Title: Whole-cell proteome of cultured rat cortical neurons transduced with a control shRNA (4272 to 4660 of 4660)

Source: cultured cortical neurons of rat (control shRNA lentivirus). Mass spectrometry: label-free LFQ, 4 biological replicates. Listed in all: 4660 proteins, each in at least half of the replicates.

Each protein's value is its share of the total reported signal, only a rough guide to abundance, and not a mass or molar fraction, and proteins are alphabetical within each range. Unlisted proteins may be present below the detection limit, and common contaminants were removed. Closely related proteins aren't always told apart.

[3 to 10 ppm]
A0A0G2K1N9; A0A0G2K8L9; Mth938 domain-containing protein (Aamdc) [D3ZZQ4]; L-aminoadipate-semialdehyde dehydrogenase-phosphopantetheinyl transferase (Aasdhppt) [B2RYJ4]; AFG3 (ATPase family gene 3)-like 1 (Afg3l1) [D3ZZ20]; 1-acyl-sn-glycerol-3-phosphate acyltransferase (Agpat1) [Q6MG85]; AT hook containing transcription factor 1 (Ahctf1) [D3ZZZ0]; Apical junction component 1 homolog (Ajm1) [D3ZTF0]; Mannosyltransferase (Alg9) [D3ZCW5]; Anaphase promoting complex subunit 7 (Anapc7) [D3ZIT4].
RBR-type E3 ubiquitin transferase (Ankib1) [A0A0G2JTL7]; Ankyrin repeat domain 13D (Ankrd13d) [D3ZUJ7]; Ankyrin repeat domain containing 50 (Ankrd50) [F1LWB9]; Anoctamin (Ano6) [F1M5Z5]; Rho GTPase-activating protein 26 (Arhgap26) [D3ZMS4]; Armadillo repeat-containing protein 1 (Armc1) [B0BN83]; cAMP regulated phosphoprotein 21 (Arpp21) [D3ZQR3]; Bag4 [F1M3K6]; Branched-chain-amino-acid aminotransferase, mitochondrial (Bcat2) [O35854]; BCL11 transcription factor A (Bcl11a) [D3ZSY3].
Biogenesis of lysosome-related organelles complex 1 subunit 1 (Bloc1s1) [D3ZKU7]; BSD domain containing 1 (Bsdc1) [D4A3M7]; Bystin (Bysl) [Q80WL2]; C2 [G3V615]; Similar to human chromosome 9 open reading frame 78 (C3h9orf78) [D3ZKZ0]; Calcium/calmodulin-dependent protein kinase II inhibitor 2 (Camk2n2/Camk2n1) [Q9Z2N6]; Coiled-coil domain-containing protein 184 (Ccdc184) [Q4V8F1]; Ccnt1 [D3ZC98]; Cdc40 [A0A0G2JW64]; Cadherin-6 (Cdh6) [P55280].
Rab proteins geranylgeranyltransferase component A 1 (Chm) [P37727]; C-type lectin domain family 2 member L (Clec2l) [Q0ZCA7]; Metal transporter CNNM2 (Cnnm2) [Q5U2P1]; Metal transporter (Cnnm3) [D4ACK7]; Conserved oligomeric Golgi complex subunit 6 (Cog6) [Q68FP9]; COMM domain containing 10 (Commd10) [Q68FS9]; NADPH-dependent 3-demethoxyubiquinone 3-hydroxylase, mitochondrial (Coq7) [Q63619]; Ceruloplasmin (Cp) [P13635]; Copine-7 (Cpne7) [H1UBN0]; Cleavage and polyadenylation specific factor 3 (Cpsf3) [G3V6W7].
Cysteine-rich protein 1 (Crip1) [P63255]; Casein kinase I isoform gamma-1 (Csnk1g1) [Q62761]; Cytoplasmic tRNA 2-thiolation protein 2 (Ctu2) [Q3B7U4]; Homeobox protein cut-like 1 (Cux1) [P53565]; C-X-C motif chemokine 14 (Cxcl14) [Q8K453]; Epithelial discoidin domain-containing receptor 1 (Ddr1) [Q63474]; Ddx41 [B2RYL8]; DnaJ (Hsp40) homolog, subfamily B, member 12 (Dnajb12) [Q5FVC4]; Dynein light chain (Dnal4) [Q5PPH7]; Double C2-like domain-containing protein alpha (Doc2a) [P70611].
Protein C-mannosyl-transferase DPY19L1 (Dpy19l1) [D4AD75]; Euchromatic histone lysine methyltransferase 1 (Ehmt1) [D4A005]; Elongin-A (Eloa) [Q63187]; Exosome complex component RRP4 (Exosc2) [D3ZBP3]; Ribosomal RNA-processing protein 42 (Exosc7) [G3V6K3]; Extl3 [Q9JMA8]; Family with sequence similarity 117, member B (Fam117b) [F1M8D5]; Family with sequence similarity 171, member B (Fam171b) [D3ZTG3]; Fam185a [M0RDY2]; Family with sequence similarity 241 member B, pseudogene 1 (Fam241b) [M0R549].
Protein FAM98A (Fam98a) [Q5FWT1]; Phenylalanine--tRNA ligase, mitochondrial (Fars2) [Q6AYQ3]; F-box and leucine-rich repeat protein 18 (Fbxl18) [D3ZU50]; F-box and leucine-rich repeat protein 19 (Fbxl19) [D4A2L9]; F-box protein 22 (Fbxo22) [Q32Q88]; Adrenodoxin, mitochondrial (Fdx1) [P24483]; Protein farnesyltransferase/geranylgeranyltransferase type-1 subunit alpha (Fnta) [Q04631]; Forkhead box J3 (Foxj3) [A0A0G2JWM4]; FRY like transcription coactivator (Fryl) [D3ZQY4]; Uncharacterized protein C6orf47 homolog (G4) [Q6MG51].
N-acetylgalactosamine kinase (Galk2) [Q5XIG6]; Gfo/Idh/MocA-like oxidoreductase domain containing 2 (Gfod2) [B1WBV3]; Gamma-glutamyl hydrolase (Ggh) [Q62867]; Golgi reassembly-stacking protein 1 (Gorasp1) [O35254]; Glycerophosphocholine phosphodiesterase GPCPD1 (Gpcpd1) [Q80VJ4]; Beta-glucuronidase (Gusb) [P06760]; Intracellular hyaluronan-binding protein 4 (Habp4) [A1L1K8]; Potassium/sodium hyperpolarization-activated cyclic nucleotide-gated channel 1 (Hcn1) [Q9JKB0]; Histone deacetylase 8 (Hdac8) [B1WC68]; Homer protein homolog 3 (Homer3) [Q9Z2X5].
Family with sequence similarity 126, member B (Hycc2) [Q4V7D4]; Inositol polyphosphate-5-phosphatase F (Inpp5f) [D3ZKG7]; Integrator complex subunit 1 (Ints1) [F1M8D7]; Importin-13 (Ipo13) [Q9JM04]; IQ motif and SEC7 domain-containing protein 3 (Iqsec3) [Q76M68]; Pre-mRNA-splicing factor ISY1 homolog (Isy1) [Q6AYB3]; Integrin beta (Itgb8) [A0A0G2JVU1]; Bifunctional arginine demethylase and lysyl-hydroxylase JMJD6 (Jmjd6) [Q6AYK2]; Lysine-specific demethylase (Kdm3b) [M0RDF1]; Laminin subunit beta-2 (Lamb2) [P15800].
LIM domain only protein 3 (Lmo3) [Q99MB5]; phosphatidate phosphatase (Lpin2) [D3ZYB4]; Leucine-rich repeat and fibronectin type-III domain-containing protein 4 (Lrfn4) [D4ABX8]; Leucine-rich repeat-containing protein 73 (Lrrc73) [Q587K4]; Volume-regulated anion channel subunit LRRC8A (Lrrc8a) [Q4V8I7]; Leucine-rich repeat neuronal protein 1 (Lrrn1) [Q32Q07]; LYR motif containing 4 (Lyrm4) [D3ZYM7]; Mitotic arrest deficient 1 like 1 (Mad1l1) [D3ZIV3]; E3 ubiquitin-protein transferase MAEA (Maea) [Q5RKJ1]; alpha-1,2-Mannosidase (Man1a2) [D3ZR49].
Target of rapamycin complex 2 subunit MAPKAP1 (Mapkap1) [Q6AYF1]; Mitochondrial antiviral-signaling protein (Mavs) [Q66HG9]; Myelin basic protein (Mbp) [Q5XFW1]; DNA replication licensing factor MCM4 (Mcm4) [G3V681]; Midkine (Mdk) [Q9R1S9]; Mediator of RNA polymerase II transcription subunit 1 (Med1) [D3ZRN2]; Protein MEMO1 (Memo1) [Q4QQR9]; Methyltransferase-like protein (Mettl16) [D3Z9M1]; Mex-3 RNA binding family member D (Mex3d) [F1M5V7]; Mitofusin-1 (Mfn1) [Q8R4Z9].
MORF4 family-associated protein 1 (Mrfap1) [Q5M820]; Large ribosomal subunit protein uL22m (Mrpl22) [P0C2C0]; Mitochondrial ribosomal protein L55 (Mrpl55) [D3ZF99]; Mrto4 [F1LTU4]; Nicotinate phosphoribosyltransferase (Naprt) [Q6XQN1]; Bifunctional heparan sulfate N-deacetylase/N-sulfotransferase 1 (Ndst1) [Q02353]; Negative elongation factor E (Nelfe) [Q6MG75]; NLR family member X1 (Nlrx1) [Q5FVQ8]; MMR_HSR1 domain containing protein RGD1359460 (Noa1) [Q5XHZ7]; Atrial natriuretic peptide receptor 3 (Npr3) [P41740].
Protein numb homolog (Numb) [Q2LC84]; Neuronal tyrosine-phosphorylated phosphoinositide-3-kinase adaptor 2 (Nyap2) [F1M3A4]; Otud7b [D3ZH40]; Protein kinase C and casein kinase substrate in neurons 3 (Pacsin3) [G3V9N7]; Palladin (Palld) [P0C5E3]; Protocadherin-3 (Pcdh3) [Q63418]; Phosducin-like protein (Pdcl) [Q63737]; Dual specificity calcium/calmodulin-dependent 3',5'-cyclic nucleotide phosphodiesterase 1C (Pde1c) [Q63421]; RING-type E3 ubiquitin transferase (Pja1) [Q66HF7]; Pla2g7 [Q5M7T7].
Pleckstrin homology domain-containing family M member 2 (Plekhm2) [D4A932]; Plexin-D1 (Plxnd1) [D4AA77]; Phosphomevalonate kinase (Pmvk) [Q5RK24]; POP1 homolog, ribonuclease P/MRP subunit (Pop1) [A0A0G2K4R5]; Phosphopantothenate--cysteine ligase (Ppcs) [D4A6X7]; Serine/threonine-protein phosphatase (Ppp3cc) [E2CWF1]; Proline-rich protein 3 (Prr3) [Q6MG07]; Proteasome 26S subunit, non-ATPase 10 (Psmd10) [A0A0G2JZI5]; Protein-tyrosine-phosphatase (Ptprt) [F1LXJ9]; Ras-specific guanine nucleotide-releasing factor 1 (Rasgrf1) [P28818].
RPTOR independent companion of MTOR, complex 2 (Rictor) [F1M4J0]; Rmnd5a [D3ZWU9]; Replication protein A subunit (Rpa1) [A0A0G2KAT3]; Ribosome production factor 2 homolog (Rpf2) [B0BN82]; Ribosome biogenesis regulatory protein homolog (Rrs1) [A1A5P2]; Ring finger and SPRY domain containing 1 (Rspry1) [A0A0G2K1G4]; Protein S100-A10 (S100a10) [P05943]; Sterile alpha motif domain-containing protein 14 (Samd14) [Q5BJU3]; Deoxynucleoside triphosphate triphosphohydrolase SAMHD1 (Samhd1) [D3Z898]; Selenocysteine lyase (Scly) [Q68FT9].
Signal peptide, CUB and EGF-like domain-containing protein 1 (Scube1) [F1M987]; Semaphorin-3C (Sema3c) [F7FHT4]; [histone H3]-lysine(4) N-methyltransferase (Setd1a) [A0A0G2K6T6]; Small G protein signaling modulator 2 (Sgsm2) [A0A0G2K6Y4]; SH2 domain containing 3C (Sh2d3c) [A0A0G2JYH7]; Signal-induced proliferation-associated 1-like protein 1 (Sipa1l1) [O35412]; NAD-dependent protein deacetylase (Sirt3) [C6ZII9]; Acetyl-coenzyme A transporter 1 (Slc33a1) [Q6AYY8]; Solute carrier family 4 member 1 adaptor protein (Slc4a1ap) [D3ZTF1]; Slc7a11 [D4ADU2].
Solute carrier family 7, member 14 (Slc7a14) [D3ZSU3]; Y+L amino acid transporter 2 (Slc7a6) [D3ZMM8]; SWI/SNF related, matrix associated, actin dependent regulator of chromatin, subfamily c, member 1 (Smarcc1) [A0A0G2K9D6]; Stannin (Snn) [P61808]; Small nuclear ribonucleoprotein-associated protein B (Snrpb/Snrpn) [P17136]; Beta-1-syntrophin (Sntb1) [D3ZWC6]; Transcription factor SOX-5 (Sox5/Sox6) [F1M8W4]; A-kinase anchor protein SPHKAP (Sphkap) [P0C6C0]; Signal peptide peptidase-like 2A (Sppl2a) [A0A0G2JYA3]; Serine palmitoyltransferase 2 (Sptlc2) [Q3B7D2].
Single-stranded DNA-binding protein 3 (Ssbp3) [Q9R050]; STARD3 N-terminal like (Stard3nl) [Q5U205]; Steryl-sulfatase (Sts) [P15589]; Inactive C-alpha-formylglycine-generating enzyme 2 (Sumf2) [Q5BK78]; Surfeit 6 (Surf6) [Q5BJZ4]; Synaptic vesicle glycoprotein 2C (Sv2c) [Q9Z2I6]; TBC1 domain family, member 22a (Tbc1d22a) [D3Z994]; Tectonin beta-propeller repeat-containing protein 1 (Tecpr1) [Q3ZBA0]; Transforming growth factor beta-2 proprotein (Tgfb2) [Q07257]; THO complex subunit 7 (Thoc7) [F1LXS6].
Thumpd3 [D3ZSV7]; Mitochondrial import inner membrane translocase subunit Tim23 (Timm23) [O35093]; TLE family member 4, transcriptional corepressor (Tle4) [F1M0E7]; Transmembrane protein 259 (Tmem259) [F1LPC5]; Transmembrane protein 33 (Tmem33) [Q9Z142]; Tmod3 [Q6AXW2]; TNF receptor-associated factor (Traf3) [D3Z9G0]; Trafficking protein particle complex subunit 1 (Trappc1) [Q2KMM2]; Trafficking protein particle complex subunit 14 (Trappc14) [A0A0G2KAX2]; Tripartite motif-containing 36 (Trim36) [A0A0G2JW11].
Telomerase RNA component interacting RNase (Trir) [D3ZGR7]; tRNA (guanine(37)-N1)-methyltransferase (Trmt5) [F1LYK6]; Tetraspanin-13 (Tspan13) [Q5FVL6]; Pre-rRNA-processing protein TSR1 homolog (Tsr1) [D3ZEM8]; Alpha tocopherol transfer protein like (Ttpal) [D3ZGM8]; E3 ubiquitin-protein ligase (Ubr2) [A0A0G2K1U4]; Ubiquitin domain containing 2 (Ubtd2) [F1LVF9]; Malectin (Unc119b) [A0A0G2K351]; Vps37a [Q4V794]; von Willebrand factor A domain-containing protein 5A (Vwa5al1) [D4A1U8].
Wings apart-like protein homolog (Wapl) [D4ADT3]; WD repeat domain phosphoinositide-interacting protein 3 (Wdr45b) [Q2MCP5]; WD repeat-containing protein 70 (Wdr70) [Q5EB92]; Protein YIPF4 (Yipf4) [Q5M7T4]; Ythdc2 [D3ZIV8]; Protein archease (Zbtb8os) [M0R5Y9]; Abscission/NoCut checkpoint regulator (Zfyve19) [Q499R6].

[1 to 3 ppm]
A0A140UHX2; Aar2 [B1WC03]; Adenylate cyclase type 3 (Adcy3) [P21932]; ALF transcription elongation factor 4 (Aff4) [D3ZSX2]; A-kinase anchor protein 2 (Akap2) [Q5U301]; ADP-ribosylation factor-related protein 1 (Arfrp1) [Q63055]; Activating signal cointegrator 1 complex subunit 2 (Ascc2) [D3ZPJ9]; Activating signal cointegrator 1 complex subunit 3 (Ascc3) [F1LPQ2]; Bcl-2-binding component 3 (Bbc3) [Q80ZG6]; Bbs1 [D4A4U2]; BCL9 like (Bcl9l) [D4A0D9]; Dehydrogenase/reductase SDR family member 6 (Bdh2) [D4A1J4]; Class E basic helix-loop-helix protein 22 (Bhlhe22) [D4A287]; Biogenesis of lysosome-related organelles complex-1 subunit 2 (Bloc1s2) [Q32WR5]; Voltage-dependent N-type calcium channel subunit alpha-1B (Cacna1b) [Q02294]; Voltage-dependent L-type calcium channel subunit beta-4 (Cacnb4) [D4A055]; Neuron-specific vesicular protein calcyon (Caly) [P58821]; Calpain-7 (Capn7) [Q499T5]; Cbx8 [Q4FZS1]; CD276 antigen (Cd276) [Q7TPB4]; Cd99 protein (Cd99) [B4F7A5]; Translation initiation factor eIF2 assembly protein (Cdc123) [Q62834]; Cell division cycle protein 27 homolog (Cdc27) [Q4V8A2]; Chromodomain-helicase-DNA-binding protein 5 (Chd5) [D3ZD32]; Coilin (Coil) [E9PTJ1].
Colgalt1 [B1H282]; Cullin-9 (Cul9) [A0A0G2K652]; Cytochrome P450 4X1 (Cyp4x1) [Q8K4D6]; DDB1 and CUL4 associated factor 1 (Dcaf1) [D3ZKB7]; DDB1- and CUL4-associated factor 6 (Dcaf6) [D4A8L4]; Decapping mRNA 2 (Dcp2) [D4A9C6]; Probable ATP-dependent RNA helicase DDX56 (Ddx56) [A0A0G2K0E0]; Heat shock cognate 40 (Dnajb5) [D3ZB76]; DnaJ homolog subfamily C member 16 (Dnajc16) [Q5FVM7]; Dr1-associated corepressor (Drap1) [A0JPP1]; Double zinc ribbon and ankyrin repeat-containing protein 1 (Dzank1) [D4A039]; Eid2b [M0RDN8]; Translation initiation factor eIF2B subunit alpha (Eif2b1) [Q64270]; Endothelium and lymphocyte associated ASCH domain 2 (Eola2) [D3ZPT1]; ethanolamine kinase (Etnk1) [D3ZXB8]; Exostosin glycosyltransferase 2 (Ext2) [E9PTT2]; Protein lifeguard 2 (Faim2) [O88407]; Protocadherin Fat 3 (Fat3) [Q8R508]; Protein fem-1 homolog B (Fem1b) [P0C6P7]; Leucine-rich repeat transmembrane protein FLRT2 (Flrt2) [D3ZTV3]; Gamma-aminobutyric acid receptor subunit beta-2 (Gabrb2) [P63138]; Guanylate-binding protein 2 (Gbp2) [Q63663]; Ribosome-releasing factor 2, mitochondrial (Gfm2) [Q5BJP6]; Gfod1 [D3ZR63]; Guanine nucleotide-binding protein G(I)/G(S)/G(O) subunit gamma-5 (Gng5) [P63219].
Golgi phosphoprotein 3-like (Golph3l) [Q66H74]; Glutathione S-transferase Mu 2 (Gstm2) [P08010]; General transcription factor IIIC subunit 3 (Gtf3c3) [A0A0G2K945]; (3R)-3-hydroxyacyl-CoA dehydrogenase (Hsd17b8) [Q6MGB5]; HSPB1-associated protein 1 (Hspbap1) [Q5BKC6]; Intraflagellar transport 27 (Ift27) [B4F765]; Intraflagellar transport 74 (Ift74) [Q5XIR2]; Type II inositol 1,4,5-trisphosphate 5-phosphatase (Inpp5b) [D4A2N2]; Integrator complex subunit 4 (Ints4) [D3ZZQ6]; Iron-sulfur cluster assembly 2 (Isca2) [D4A4L5]; Junctophilin-4 (Jph4) [Q69FB3]; Histone acetyltransferase KAT7 (Kat7) [Q810T5]; Kelch repeat and BTB domain containing 2 (Kbtbd2) [D3ZVS6]; Potassium channel tetramerization domain containing 4 (Kctd4) [D3ZXL9]; KH homology domain-containing protein 4 (Khdc4) [F1LM38]; Kinase non-catalytic C-lobe domain-containing protein 1 (Kndc1) [D4A8Q2]; Lysophosphatidylcholine acyltransferase 4 (Lpcat4) [D3ZR52]; Leucine rich repeat containing 8 VRAC subunit B (Lrrc8b) [D4A758]; Dolichyl-diphosphooligosaccharide--protein glycosyltransferase subunit MAGT1 (Magt1) [O35777]; MAM domain-containing glycosylphosphatidylinositol anchor protein 1 (Mdga1) [P85171]; Mediator of RNA polymerase II transcription subunit 17 (Med17) [D4ABU0]; Mid1-interacting protein 1 (Mid1ip1) [Q6P7D5]; Ubiquitin carboxyl-terminal hydrolase MINDY-1 (Mindy1) [Q5BJQ2]; Matrix metalloproteinase-14 (Mmp14) [Q10739]; MORC family CW-type zinc finger 2 (Morc2) [D4A2C4].
Mortality factor 4-like protein 2 (Morf4l2) [Q6QI89]; Large ribosomal subunit protein uL30m (Mrpl30) [P0C2C1]; Mtif2 [F7FDM3]; Nat14 [D3ZI74]; Nuclear receptor coactivator 2 (Ncoa2) [Q9WUI9]; Nuclear receptor coactivator 7 (Ncoa7) [F1LWN1]; Protein NDNF (Ndnf) [D4A6W5]; Ribosome quality control complex subunit NEMF (Nemf) [A0A0G2K9F2]; Neuropilin and tolloid-like protein 2 (Neto2) [C6K2K4]; NF-kappa-B-activating protein (Nkap) [Q4V7C9]; NOC2-like nucleolar associated transcriptional repressor (Noc2l) [E9PTF3]; Nucleolar protein 4-like (Nol4l) [D3ZHS3]; Nucleolar protein 16 (Nop16) [Q1RP77]; N-acetylneuraminate lyase (Npl) [Q66H59]; 5-cytosine rRNA methyltransferase NSUN4 (Nsun4) [D4A099]; Nucleoporin NUP188 (Nup188) [F1LRC6]; Nucleoporin p58/p45 (Nup58) [P70581]; Neuronal tyrosine-phosphorylated phosphoinositide-3-kinase adaptor 1 (Nyap1) [D3ZDP7]; Oxysterol-binding protein (Osbpl5) [A0A0G2JV78]; tRNA N6-adenosine threonylcarbamoyltransferase, mitochondrial (Osgepl1) [Q4V7F3]; Hemoglobin subunit beta-2 (P11517); Probable proline--tRNA ligase, mitochondrial (Pars2) [Q5M7W7]; Protein PAT1 homolog 1 (Patl1) [B5DF93]; PEX5-related protein (Pex5l) [Q925N3]; Phosphorylated adapter RNA export protein (Phax) [Q63068].
GRC5 (Phf2) [A0A0G2KAI2]; PH domain leucine-rich repeat protein phosphatase 1 (Phlpp1) [Q9WTR8]; PNN interacting serine and arginine rich protein (Pnisr) [F1MAQ8]; DNA-directed RNA polymerases I, II, and III subunit RPABC3 (Polr2h) [G3V678]; Ppm1l [M0R5V1]; Serine/threonine-protein phosphatase 1 regulatory subunit 10 (Ppp1r10) [O55000]; Protein-tyrosine kinase 2-beta (Ptk2b) [P70600]; Uncharacterized protein KIAA0930 homolog (Q4G008); Queuosine 5'-phosphate N-glycosylase/hydrolase (Qng1) [F7FM32]; RAN binding protein 10 (Ranbp10) [D3Z7Z5]; Probable arginine--tRNA ligase, mitochondrial (Rars2) [F7FFR1]; Rbm7 [F1M8F0]; RNA 3'-terminal phosphate cyclase-like protein (Rcl1) [G3V7Z1]; Transcription factor p65 (Rela) [Q7TQN4]; Regulator of G-protein signaling 12 (Rgs12) [O08774]; Regulator of G-protein signaling 3 (Rgs3) [P49797]; Rnf170 [M0R436]; RBR-type E3 ubiquitin transferase (Rnf31) [E9PU29]; Sphingosine 1-phosphate receptor 1 (S1pr1) [P48303]; SEC14-like lipid binding 1 (Sec14l1) [D3ZKG3]; Sestrin 2 (Sesn2) [B2GUV6]; Histone-lysine N-methyltransferase SETD7 (Setd7) [D4ADE5]; Histone-lysine N-methyltransferase SETDB1 (Setdb1) [D4A081]; Natural resistance-associated macrophage protein 2 (Slc11a2) [O54902]; Solute carrier family 25 member 36 (Slc25a36) [D4ACN9].
Sodium-coupled neutral amino acid symporter 1 (Slc38a1) [Q9JM15]; Sodium- and chloride-dependent taurine transporter (Slc6a6) [P31643]; Probable RNA polymerase II nuclear localization protein SLC7A6OS (Slc7a6os) [G3V8N8]; Sodium/hydrogen exchanger 1 (Slc9a1) [P26431]; Snurportin-1 (Snupn) [Q68FP5]; Sorting nexin-15 (Snx15) [Q4V896]; Sorting nexin-8 (Snx8) [D3ZUJ9]; Sperm-associated antigen 7 (Spag7) [D3ZCG4]; Maspardin (Spg21) [Q5XIC4]; Kunitz-type protease inhibitor 2 (Spint2) [Q6P796]; Signal peptide peptidase-like 2B (Sppl2b) [Q5PQL3]; S1 RNA-binding domain-containing protein 1 (Srbd1) [D4A9B0]; Serine/arginine-rich splicing factor 9 (Srsf9) [Q5PPI1]; Syntaxin-4 (Stx4) [Q08850]; SDS3 homolog, SIN3A corepressor complex component (Suds3) [M0RBT5]; TBC1 domain family, member 22B (Tbc1d22b) [A0A0G2JWM9]; F-box-like/WD repeat-containing protein TBL1XR1 (Tbl1xr1) [D3ZNF4]; Triokinase/FMN cyclase (Tkfc) [Q4KLZ6]; Tmem9 [B5DFJ7]; Thiol methyltransferase 1A (Tmt1a) [Q3KRE2]; Thiopurine S-methyltransferase (Tpmt) [Q9Z0T0]; Trafficking protein particle complex subunit 13 (Trappc13) [Q5M887]; TSC22 domain family, member 2 (Tsc22d2) [A0A0G2K4L6]; non-specific serine/threonine protein kinase (Ttbk1) [A0A0G2JTK1]; Trans-Golgi network integral membrane protein TGN38 (Ttgn1) [P19814].
Protein unc-119 homolog A (Unc119) [Q62885]; Protein unc-13 homolog B (Unc13b) [Q62769]; Unk zinc finger (Unk) [D3ZV40]; Ubiquinol-cytochrome-c reductase complex assembly factor 2 (Uqcc2) [B5DFN3]; UTP14A small subunit processome component (Utp14a) [D3ZZY2]; Vasohibin 1 (Vash1) [D4AE85]; VIP peptides (Vip) [P01283]; Vacuolar protein sorting 13 homolog A (Vps13a) [D4A899]; von Willebrand factor A domain-containing protein 8 (Vwa8) [A0A0G2K3W1]; WAS/WASL interacting protein family, member 2 (Wipf2) [D3ZUD3]; Serine/threonine-protein kinase WNK3 (Wnk3) [A0A1W2Q671]; Transcriptional coactivator YAP1 (Yap1) [Q2EJA0]; Yeats4 [B2RYE9]; YTH domain-containing protein 1 (Ythdc1) [Q9QY02]; Zinc finger CCHC domain-containing protein 8 (Zcchc8) [D3ZUL8]; Palmitoyltransferase ZDHHC17 (Zdhhc17) [E9PTT0]; Zinc fingers and homeoboxes protein 2 (Zhx2) [Q80VX4]; Zinc finger MYM-type containing 4 (Zmym4) [D4A069].

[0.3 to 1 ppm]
AP-3 complex subunit beta (Ap3b1) [D3ZIF5]; Biorientation of chromosomes in cell division 1-like 1 (Bod1l1) [M0RC54]; CDKN2A-interacting protein (Cdkn2aip) [Q5U2X0]; Ectodermal-neural cortex 1 (Enc1) [Q6DKY8]; Golgi associated, gamma adaptin ear containing, ARF binding protein 2 (Gga2) [A0A0G2JYM3]; Porphobilinogen deaminase (Hmbs) [P19356]; BRCA1 interacting helicase 1 (Ints2) [A0A096MJ28]; Transcription factor MafG (Mafg) [Q76MX4]; Protein prenyltransferase alpha subunit repeat containing 1 (Ptar1) [D3ZWG9]; Chaperone Ric-8B (Ric8b) [Q80ZG0]; Secretagogin (Scgn) [Q6R556]; Xyloside xylosyltransferase 1 (Xxylt1) [D4ADL7]; AN1-type zinc finger protein 6 (Zfand6) [Q6DGF4]; Zinc finger protein 771 (Zfp771) [F1M1R7].